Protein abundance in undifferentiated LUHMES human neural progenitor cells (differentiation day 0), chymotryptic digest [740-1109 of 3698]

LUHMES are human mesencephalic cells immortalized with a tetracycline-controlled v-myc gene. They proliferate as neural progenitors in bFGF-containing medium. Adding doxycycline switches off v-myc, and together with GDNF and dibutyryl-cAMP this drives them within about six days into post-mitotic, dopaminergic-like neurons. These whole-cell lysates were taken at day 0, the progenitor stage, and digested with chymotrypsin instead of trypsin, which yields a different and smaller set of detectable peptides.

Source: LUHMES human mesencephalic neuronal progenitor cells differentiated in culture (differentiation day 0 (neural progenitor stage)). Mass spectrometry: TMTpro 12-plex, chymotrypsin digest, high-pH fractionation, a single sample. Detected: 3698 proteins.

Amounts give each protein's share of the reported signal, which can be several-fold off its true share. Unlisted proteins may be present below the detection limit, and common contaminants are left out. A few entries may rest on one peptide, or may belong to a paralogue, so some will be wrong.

Rank,Gene,Name,Amount (%)
740,MCM3,DNA replication licensing factor MCM3,0.035
741,EDF1,Endothelial differentiation-related factor 1,0.035
742,RPL22,Large ribosomal subunit protein eL22,0.035
743,HNRNPLL,Heterogeneous nuclear ribonucleoprotein L-like,0.035
744,TLN1,Talin-1,0.035
745,SKP1,S-phase kinase-associated protein 1,0.035
746,DNAJC7,DnaJ homolog subfamily C member 7,0.034
747,SEPTIN7,Septin-7,0.034
748,RBM3,RNA-binding protein 3,0.034
749,NANS,N-acetylneuraminate-9-phosphate synthase,0.034
750,HCFC1,Host cell factor 1,0.034
751,RDX,Radixin,0.034
752,BCCIP,BRCA2 and CDKN1A-interacting protein,0.034
753,DEK,Protein DEK,0.034
754,ALDH2,"Aldehyde dehydrogenase, mitochondrial",0.034
755,PAFAH1B1,Platelet-activating factor acetylhydrolase IB subunit beta,0.034
756,DPYSL5,Dihydropyrimidinase-related protein 5,0.034
757,RPL34,Large ribosomal subunit protein eL34,0.033
758,GDI1,Rab GDP dissociation inhibitor alpha,0.033
759,INS,Insulin,0.033
760,RAE1,mRNA export factor RAE1,0.033
761,MAT2B,Methionine adenosyltransferase 2 subunit beta,0.033
762,UGP2,UTP--glucose-1-phosphate uridylyltransferase,0.033
763,FAU,Ubiquitin-like FUBI-ribosomal protein eS30 fusion protein,0.033
764,NCBP2,Nuclear cap-binding protein subunit 2,0.033
765,IPO4,Importin-4,0.033
766,NAPA,Alpha-soluble NSF attachment protein,0.033
767,NNT,"NAD(P) transhydrogenase, mitochondrial",0.033
768,LRRC59,Leucine-rich repeat-containing protein 59,0.033
769,SEC13,Protein SEC13 homolog,0.033
770,PRKAR2A,cAMP-dependent protein kinase type II-alpha regulatory subunit,0.033
771,DAZAP1,DAZ-associated protein 1,0.032
772,ACP1,Low molecular weight phosphotyrosine protein phosphatase,0.032
773,PNPT1,"Polyribonucleotide nucleotidyltransferase 1, mitochondrial",0.032
774,ATP5PB,"ATP synthase peripheral stalk subunit b, mitochondrial",0.032
775,GLRX5,"Glutaredoxin-related protein 5, mitochondrial",0.032
776,NCBP1,Nuclear cap-binding protein subunit 1,0.032
777,RPS6KA4,Ribosomal protein S6 kinase alpha-4,0.032
778,MACF1,"Microtubule-actin cross-linking factor 1, isoforms 1/2/3/4/5",0.032
779,VPS35,Vacuolar protein sorting-associated protein 35,0.032
780,H2AC20,Histone H2A type 2-C,0.032
781,SRP72,Signal recognition particle subunit SRP72,0.032
782,TAF15,TATA-binding protein-associated factor 2N,0.032
783,MYO1B,Unconventional myosin-Ib,0.032
784,ELOB,Elongin-B,0.032
785,RPL18A,Large ribosomal subunit protein eL20,0.032
786,RPA2,Replication protein A 32 kDa subunit,0.031
787,SOD2,"Superoxide dismutase [Mn], mitochondrial",0.031
788,SERPINH1,Serpin H1,0.031
789,RPL35A,Large ribosomal subunit protein eL33,0.031
790,PFDN5,Prefoldin subunit 5,0.031
791,PSMC6,26S proteasome regulatory subunit 10B,0.031
792,PSAP,Prosaposin,0.031
793,CAPZB,F-actin-capping protein subunit beta,0.031
794,RCC1,Regulator of chromosome condensation,0.031
795,WDR3,WD repeat-containing protein 3,0.031
796,YBX3,Y-box-binding protein 3,0.031
797,RPS23,Small ribosomal subunit protein uS12,0.031
798,RAB7A,Ras-related protein Rab-7a,0.031
799,SCARB2,Lysosome membrane protein 2,0.031
800,OTUB1,Ubiquitin thioesterase OTUB1,0.031
801,CHORDC1,Cysteine and histidine-rich domain-containing protein 1,0.031
802,TM9SF2,Transmembrane 9 superfamily member 2,0.031
803,MAGOH,Protein mago nashi homolog,0.031
804,ELAC2,Zinc phosphodiesterase ELAC protein 2,0.031
805,SRSF12,Serine/arginine-rich splicing factor 12,0.031
806,EIF1B,Eukaryotic translation initiation factor 1b,0.031
807,BOP1,Ribosome biogenesis protein BOP1,0.031
808,ALYREF,THO complex subunit 4,0.031
809,FKBP3,Peptidyl-prolyl cis-trans isomerase FKBP3,0.031
810,THOP1,Thimet oligopeptidase,0.03
811,TOMM70,Mitochondrial import receptor subunit TOM70,0.03
812,TTLL12,Tubulin--tyrosine ligase-like protein 12,0.03
813,AIMP2,Aminoacyl tRNA synthase complex-interacting multifunctional protein 2,0.03
814,DDX39A,ATP-dependent RNA helicase DDX39A,0.03
815,RBM8A,RNA-binding protein 8A,0.03
816,ALDH1B1,"Aldehyde dehydrogenase X, mitochondrial",0.03
817,TMX1,Thioredoxin-related transmembrane protein 1,0.03
818,CEP170,Centrosomal protein of 170 kDa,0.03
819,TIMM44,Mitochondrial import inner membrane translocase subunit TIM44,0.03
820,SEC23A,Protein transport protein Sec23A,0.03
821,SORD,Sorbitol dehydrogenase,0.03
822,PSMC1,26S proteasome regulatory subunit 4,0.03
823,NDUFS3,"NADH dehydrogenase [ubiquinone] iron-sulfur protein 3, mitochondrial",0.03
824,PPID,Peptidyl-prolyl cis-trans isomerase D,0.03
825,MRPS9,Small ribosomal subunit protein uS9m,0.03
826,SUCLG1,"Succinate--CoA ligase [ADP/GDP-forming] subunit alpha, mitochondrial",0.03
827,GTF2F2,General transcription factor IIF subunit 2,0.03
828,PFN2,Profilin-2,0.029
829,GLUL,Glutamine synthetase,0.029
830,DDX47,Probable ATP-dependent RNA helicase DDX47,0.029
831,CORO1C,Coronin-1C,0.029
832,VBP1,Prefoldin subunit 3,0.029
833,CENPV,Centromere protein V,0.029
834,NDUFA9,"NADH dehydrogenase [ubiquinone] 1 alpha subcomplex subunit 9, mitochondrial",0.029
835,CNPY2,Protein canopy homolog 2,0.029
836,MTX2,Metaxin-2,0.029
837,PRDX4,Peroxiredoxin-4,0.029
838,PC,"Pyruvate carboxylase, mitochondrial",0.029
839,DTYMK,Thymidylate kinase,0.029
840,CDC42,Cell division control protein 42 homolog,0.029
841,ADK,Adenosine kinase,0.029
842,DPYSL3,Dihydropyrimidinase-related protein 3,0.029
843,TRMT10C,tRNA methyltransferase 10 homolog C,0.029
844,DDX6,Probable ATP-dependent RNA helicase DDX6,0.029
845,STT3A,Dolichyl-diphosphooligosaccharide--protein glycosyltransferase subunit STT3A,0.028
846,POLR2B,DNA-directed RNA polymerase II subunit RPB2,0.028
847,LBR,Delta(14)-sterol reductase LBR,0.028
848,CYP51A1,Lanosterol 14-alpha demethylase,0.028
849,IDI1,Isopentenyl-diphosphate Delta-isomerase 1,0.028
850,TBL3,Transducin beta-like protein 3,0.028
851,PITPNA,Phosphatidylinositol transfer protein alpha isoform,0.028
852,CYB5R3,NADH-cytochrome b5 reductase 3,0.028
853,ACSL3,Fatty acid CoA ligase Acsl3,0.028
854,RPL36AL,Ribosomal protein eL42-like,0.028
855,PPM1G,Protein phosphatase 1G,0.028
856,HAT1,Histone acetyltransferase type B catalytic subunit,0.028
857,PUS7,Pseudouridylate synthase 7 homolog,0.028
858,UTP20,Small subunit processome component 20 homolog,0.028
859,TOMM22,Mitochondrial import receptor subunit TOM22 homolog,0.028
860,NPM3,Nucleoplasmin-3,0.028
861,TXN2,"Thioredoxin, mitochondrial",0.028
862,CELF2,CUGBP Elav-like family member 2,0.028
863,JPT2,Jupiter microtubule associated homolog 2,0.028
864,NDUFB5,"NADH dehydrogenase [ubiquinone] 1 beta subcomplex subunit 5, mitochondrial",0.027
865,UBE2C,Ubiquitin-conjugating enzyme E2 C,0.027
866,NUP98,Nuclear pore complex protein Nup98-Nup96,0.027
867,CBS,Cystathionine beta-synthase,0.027
868,STXBP1,Syntaxin-binding protein 1,0.027
869,PMPCA,Mitochondrial-processing peptidase subunit alpha,0.027
870,COX6B1,Cytochrome c oxidase subunit 6B1,0.027
871,RAB14,Ras-related protein Rab-14,0.027
872,MYL6,Myosin light polypeptide 6,0.027
873,ATP6V1B2,"V-type proton ATPase subunit B, brain isoform",0.027
874,IGF2BP3,Insulin-like growth factor 2 mRNA-binding protein 3,0.027
875,NUDT5,ADP-sugar pyrophosphatase,0.027
876,MRPS22,Small ribosomal subunit protein mS22,0.027
877,TUBB2B,Tubulin beta-2B chain,0.027
878,MTREX,Exosome RNA helicase MTR4,0.027
879,UBE2O,(E3-independent) E2 ubiquitin-conjugating enzyme,0.027
880,HMGN4,High mobility group nucleosome-binding domain-containing protein 4,0.027
881,SEPTIN9,Septin-9,0.027
882,EIF4E,Eukaryotic translation initiation factor 4E,0.026
883,MANF,Mesencephalic astrocyte-derived neurotrophic factor,0.026
884,ATP1B3,Sodium/potassium-transporting ATPase subunit beta-3,0.026
885,PMPCB,Mitochondrial-processing peptidase subunit beta,0.026
886,LARP1,La-related protein 1,0.026
887,PRPF31,U4/U6 small nuclear ribonucleoprotein Prp31,0.026
888,CELF1,CUGBP Elav-like family member 1,0.026
889,COPZ1,Coatomer subunit zeta-1,0.026
890,ARL6IP1,ADP-ribosylation factor-like protein 6-interacting protein 1,0.026
891,INA,Alpha-internexin,0.026
892,GFM1,"Elongation factor G, mitochondrial",0.026
893,NUDCD1,NudC domain-containing protein 1,0.026
894,NEDD8,Ubiquitin-like protein NEDD8,0.026
895,TMPO,"Lamina-associated polypeptide 2, isoform alpha",0.026
896,OGDH,2-oxoglutarate dehydrogenase complex component E1,0.026
897,BPNT2,"Golgi-resident adenosine 3',5'-bisphosphate 3'-phosphatase",0.026
898,NIP7,60S ribosome subunit biogenesis protein NIP7 homolog,0.026
899,COX6C,Cytochrome c oxidase subunit 6C,0.026
900,CBFB,Core-binding factor subunit beta,0.026
901,CSTF2,Cleavage stimulation factor subunit 2,0.025
902,NOC2L,Nucleolar complex protein 2 homolog,0.025
903,ACIN1,Apoptotic chromatin condensation inducer in the nucleus,0.025
904,UGGT1,UDP-glucose:glycoprotein glucosyltransferase 1,0.025
905,SLC3A2,Amino acid transporter heavy chain SLC3A2,0.025
906,SGTA,Small glutamine-rich tetratricopeptide repeat-containing protein alpha,0.025
907,TIA1,Cytotoxic granule associated RNA binding protein TIA1,0.025
908,NOP58,Nucleolar protein 58,0.025
909,PRPF3,U4/U6 small nuclear ribonucleoprotein Prp3,0.025
910,POLDIP3,Polymerase delta-interacting protein 3,0.025
911,DDX23,Probable ATP-dependent RNA helicase DDX23,0.025
912,NDUFV1,"NADH dehydrogenase [ubiquinone] flavoprotein 1, mitochondrial",0.025
913,DCTN1,Dynactin subunit 1,0.025
914,ZNF326,DBIRD complex subunit ZNF326,0.025
915,SUGT1,Protein SGT1 homolog,0.025
916,ACSL1,Long-chain-fatty-acid--CoA ligase 1,0.025
917,ECPAS,Proteasome adapter and scaffold protein ECM29,0.025
918,RAD23A,UV excision repair protein RAD23 homolog A,0.025
919,LAMTOR5,Ragulator complex protein LAMTOR5,0.025
920,DKC1,H/ACA ribonucleoprotein complex subunit DKC1,0.025
921,MTA2,Metastasis-associated protein MTA2,0.024
922,COX5A,"Cytochrome c oxidase subunit 5A, mitochondrial",0.024
923,DNAJA1,DnaJ homolog subfamily A member 1,0.024
924,ENO2,Gamma-enolase,0.024
925,LSM14A,Protein LSM14 homolog A,0.024
926,DPYSL4,Dihydropyrimidinase-related protein 4,0.024
927,GNB2,Guanine nucleotide-binding protein G(I)/G(S)/G(T) subunit beta-2,0.024
928,PSMB2,Proteasome subunit beta type-2,0.024
929,SARS1,"Serine--tRNA ligase, cytoplasmic",0.024
930,UPF1,Regulator of nonsense transcripts 1,0.024
931,PGM1,Phosphoglucomutase-1,0.024
932,NDUFA5,NADH dehydrogenase [ubiquinone] 1 alpha subcomplex subunit 5,0.024
933,CHERP,Calcium homeostasis endoplasmic reticulum protein,0.024
934,SNX3,Sorting nexin-3,0.024
935,CUTA,Protein CutA,0.024
936,HDGF,Hepatoma-derived growth factor,0.024
937,NDUFA8,NADH dehydrogenase [ubiquinone] 1 alpha subcomplex subunit 8,0.024
938,GNAI2,Guanine nucleotide-binding protein G(i) subunit alpha-2,0.024
939,VTA1,Vacuolar protein sorting-associated protein VTA1 homolog,0.023
940,SART1,U4/U6.U5 tri-snRNP-associated protein 1,0.023
941,HINT1,Adenosine 5'-monophosphoramidase HINT1,0.023
942,MYO6,Unconventional myosin-VI,0.023
943,RPA1,Replication protein A 70 kDa DNA-binding subunit,0.023
944,ATXN2L,Ataxin-2-like protein,0.023
945,HARS1,"Histidine--tRNA ligase, cytoplasmic",0.023
946,RPS24,Small ribosomal subunit protein eS24,0.023
947,SSR1,Translocon-associated protein subunit alpha,0.023
948,IDE,Insulin-degrading enzyme,0.023
949,TCERG1,Transcription elongation regulator 1,0.023
950,CSTF1,Cleavage stimulation factor subunit 1,0.023
951,SEH1L,Nucleoporin SEH1,0.023
952,NSDHL,"Sterol-4-alpha-carboxylate 3-dehydrogenase, decarboxylating",0.023
953,TAGLN2,Transgelin-2,0.023
954,PSMB7,Proteasome subunit beta type-7,0.023
955,UBQLN1,Ubiquilin-1,0.023
956,ACSF2,"Medium-chain acyl-CoA ligase ACSF2, mitochondrial",0.022
957,DDX42,ATP-dependent RNA helicase DDX42,0.022
958,YTHDF2,YTH domain-containing family protein 2,0.022
959,ATP5PO,"ATP synthase peripheral stalk subunit OSCP, mitochondrial",0.022
960,TIMM10,Mitochondrial import inner membrane translocase subunit Tim10,0.022
961,HMGB3,High mobility group protein B3,0.022
962,STOML2,"Stomatin-like protein 2, mitochondrial",0.022
963,LYPLA2,Acyl-protein thioesterase 2,0.022
964,PGM2,Phosphopentomutase,0.022
965,TRMT112,Multifunctional methyltransferase subunit TRM112-like protein,0.022
966,SF3B4,Splicing factor 3B subunit 4,0.022
967,NDUFA4,Cytochrome c oxidase subunit NDUFA4,0.022
968,SF3B5,Splicing factor 3B subunit 5,0.022
969,CASP3,Caspase-3,0.022
970,MPHOSPH10,U3 small nucleolar ribonucleoprotein protein MPP10,0.022
971,DYNLL2,"Dynein light chain 2, cytoplasmic",0.022
972,NAE1,NEDD8-activating enzyme E1 regulatory subunit,0.022
973,TFRC,Transferrin receptor protein 1,0.022
974,NXN,Nucleoredoxin,0.022
975,SPCS3,Signal peptidase complex subunit 3,0.022
976,TCEA1,Transcription elongation factor A protein 1,0.022
977,IDH3A,"Isocitrate dehydrogenase [NAD] subunit alpha, mitochondrial",0.022
978,PPP3CA,Protein phosphatase 3 catalytic subunit alpha,0.022
979,MDN1,Midasin,0.022
980,RANGAP1,Ran GTPase-activating protein 1,0.022
981,TECR,Very-long-chain enoyl-CoA reductase,0.021
982,ATP6V1F,V-type proton ATPase subunit F,0.021
983,FABP3,"Fatty acid-binding protein, heart",0.021
984,COPS3,COP9 signalosome complex subunit 3,0.021
985,JPT1,Jupiter microtubule associated homolog 1,0.021
986,NDUFAB1,"Acyl carrier protein, mitochondrial",0.021
987,ETFA,"Electron transfer flavoprotein subunit alpha, mitochondrial",0.021
988,CCAR1,Cell division cycle and apoptosis regulator protein 1,0.021
989,SCO1,"Protein SCO1 homolog, mitochondrial",0.021
990,KIF1A,Kinesin-like protein KIF1A,0.021
991,HACD3,Very-long-chain (3R)-3-hydroxyacyl-CoA dehydratase 3,0.021
992,CIAPIN1,Anamorsin,0.021
993,EIF4G2,Eukaryotic translation initiation factor 4 gamma 2,0.021
994,CCDC47,PAT complex subunit CCDC47,0.021
995,MRPL44,Large ribosomal subunit protein mL44,0.021
996,PPIL1,Peptidyl-prolyl cis-trans isomerase-like 1,0.021
997,NPLOC4,Nuclear protein localization protein 4 homolog,0.021
998,ATP5F1D,"ATP synthase F(1) complex subunit delta, mitochondrial",0.021
999,LIN7C,Protein lin-7 homolog C,0.021
1000,ERLIN2,Erlin-2,0.021
1001,RTRAF,"RNA transcription, translation and transport factor protein",0.021
1002,NAMPT,Nicotinamide phosphoribosyltransferase,0.021
1003,GCN1,Stalled ribosome sensor GCN1,0.021
1004,GPS1,COP9 signalosome complex subunit 1,0.021
1005,PSMG1,Proteasome assembly chaperone 1,0.021
1006,ACTL6A,Actin-like protein 6A,0.021
1007,GTF2F1,General transcription factor IIF subunit 1,0.021
1008,RTN4,Reticulon-4,0.021
1009,SRSF11,Serine/arginine-rich splicing factor 11,0.021
1010,SMC2,Structural maintenance of chromosomes protein 2,0.021
1011,U2SURP,U2 snRNP-associated SURP motif-containing protein,0.021
1012,TFG,Protein TFG,0.021
1013,GRB2,Growth factor receptor-bound protein 2,0.021
1014,BTF3L4,Transcription factor BTF3 homolog 4,0.021
1015,HNRNPA1L3,Heterogeneous nuclear ribonucleoprotein A1-like 3,0.021
1016,TMA16,Translation machinery-associated protein 16,0.021
1017,PSMB4,Proteasome subunit beta type-4,0.021
1018,SAMM50,Sorting and assembly machinery component 50 homolog,0.021
1019,SRRM2,Serine/arginine repetitive matrix protein 2,0.021
1020,RPL23,Large ribosomal subunit protein uL14,0.021
1021,UMPS,Uridine 5'-monophosphate synthase,0.02
1022,PRPS1,Ribose-phosphate pyrophosphokinase 1,0.02
1023,SEPHS1,"Selenide, water dikinase 1",0.02
1024,SMARCB1,SWI/SNF-related matrix-associated actin-dependent regulator of chromatin subfamily B member 1,0.02
1025,GCDH,"Glutaryl-CoA dehydrogenase, mitochondrial",0.02
1026,SH3BGRL3,SH3 domain-binding glutamic acid-rich-like protein 3,0.02
1027,SNW1,SNW domain-containing protein 1,0.02
1028,GAR1,H/ACA ribonucleoprotein complex subunit 1,0.02
1029,PUM3,Pumilio homolog 3,0.02
1030,SON,Protein SON,0.02
1031,PTPA,Serine/threonine-protein phosphatase 2A activator,0.02
1032,WDR18,WD repeat-containing protein 18,0.02
1033,RFC3,Replication factor C subunit 3,0.02
1034,DUT,"Deoxyuridine 5'-triphosphate nucleotidohydrolase, mitochondrial",0.02
1035,SMCHD1,Structural maintenance of chromosomes flexible hinge domain-containing protein 1,0.02
1036,SRP68,Signal recognition particle subunit SRP68,0.02
1037,WDR44,WD repeat-containing protein 44,0.02
1038,COMT,Catechol O-methyltransferase,0.02
1039,ALDOC,Fructose-bisphosphate aldolase C,0.02
1040,MRPS26,Small ribosomal subunit protein mS26,0.02
1041,PABPN1,Polyadenylate-binding protein 2,0.02
1042,PPP1CB,Serine/threonine-protein phosphatase PP1-beta catalytic subunit,0.02
1043,AIMP1,Aminoacyl tRNA synthase complex-interacting multifunctional protein 1,0.02
1044,GOT2,"Aspartate aminotransferase, mitochondrial",0.02
1045,NUP43,Nucleoporin Nup43,0.02
1046,ADAR,Double-stranded RNA-specific adenosine deaminase,0.02
1047,TSR1,Pre-rRNA-processing protein TSR1 homolog,0.02
1048,CPNE3,Copine-3,0.02
1049,DSTN,Destrin,0.02
1050,WDR75,WD repeat-containing protein 75,0.02
1051,GTPBP4,GTP-binding protein 4,0.02
1052,SRPK1,SRSF protein kinase 1,0.02
1053,EIF2A,Eukaryotic translation initiation factor 2A,0.02
1054,TIMM8B,Mitochondrial import inner membrane translocase subunit Tim8 B,0.019
1055,CLUH,Clustered mitochondria protein homolog,0.019
1056,ZC3H15,Zinc finger CCCH domain-containing protein 15,0.019
1057,ANXA6,Annexin A6,0.019
1058,ELAVL3,ELAV-like protein 3,0.019
1059,USP22,Ubiquitin carboxyl-terminal hydrolase 22,0.019
1060,LSM8,U6 snRNA-associated Sm-like protein LSm8,0.019
1061,TAGLN3,Transgelin-3,0.019
1062,DPY30,Protein dpy-30 homolog,0.019
1063,GRSF1,G-rich sequence factor 1,0.019
1064,SLX9,Ribosome biogenesis protein SLX9 homolog,0.019
1065,CAMK2D,Calcium/calmodulin-dependent protein kinase type II subunit delta,0.019
1066,NDUFV2,"NADH dehydrogenase [ubiquinone] flavoprotein 2, mitochondrial",0.019
1067,CAPZA2,F-actin-capping protein subunit alpha-2,0.019
1068,PPME1,Protein phosphatase methylesterase 1,0.019
1069,GAA,Lysosomal alpha-glucosidase,0.019
1070,THOC3,THO complex subunit 3,0.019
1071,PPA2,"Inorganic pyrophosphatase 2, mitochondrial",0.019
1072,EIF6,Eukaryotic translation initiation factor 6,0.019
1073,WDR12,Ribosome biogenesis protein WDR12,0.019
1074,RAB31,Ras-related protein Rab-31,0.019
1075,SEC62,Translocation protein SEC62,0.019
1076,GATD3B,"Putative glutamine amidotransferase-like class 1 domain-containing protein 3B, mitochondrial",0.019
1077,ERO1A,ERO1-like protein alpha,0.019
1078,TM9SF3,Transmembrane 9 superfamily member 3,0.019
1079,COTL1,Coactosin-like protein,0.019
1080,DCPS,m7GpppX diphosphatase,0.019
1081,HDHD5,Haloacid dehalogenase-like hydrolase domain-containing 5,0.019
1082,ARPC3,Actin-related protein 2/3 complex subunit 3,0.019
1083,TSNAX,Translin-associated protein X,0.019
1084,EPB41L3,Band 4.1-like protein 3,0.019
1085,TTC1,Tetratricopeptide repeat protein 1,0.019
1086,RECQL,ATP-dependent DNA helicase Q1,0.019
1087,SLK,STE20-like serine/threonine-protein kinase,0.019
1088,ARMC6,Armadillo repeat-containing protein 6,0.019
1089,ENAH,Protein enabled homolog,0.019
1090,OXSR1,Serine/threonine-protein kinase OSR1,0.019
1091,KCTD12,BTB/POZ domain-containing protein KCTD12,0.019
1092,CHTOP,Chromatin target of PRMT1 protein,0.019
1093,TLE3,Transducin-like enhancer protein 3,0.019
1094,TUBA4A,Tubulin alpha-4A chain,0.018
1095,ADRM1,Proteasomal ubiquitin receptor ADRM1,0.018
1096,CKAP5,Cytoskeleton-associated protein 5,0.018
1097,KLC1,Kinesin light chain 1,0.018
1098,TYMS,Thymidylate synthase,0.018
1099,ATAD3B,ATPase family AAA domain-containing protein 3B,0.018
1100,PWP2,Periodic tryptophan protein 2 homolog,0.018
1101,MTAP,S-methyl-5'-thioadenosine phosphorylase,0.018
1102,NMT1,Glycylpeptide N-tetradecanoyltransferase 1,0.018
1103,BRIX1,Ribosome biogenesis protein BRX1 homolog,0.018
1104,EIF3J,Eukaryotic translation initiation factor 3 subunit J,0.018
1105,SRSF4,Serine/arginine-rich splicing factor 4,0.018
1106,IRGQ,Immunity-related GTPase family Q protein,0.018
1107,CTBP2,C-terminal-binding protein 2,0.018
1108,NAT10,RNA cytidine acetyltransferase,0.018
1109,MAK16,Protein MAK16 homolog,0.018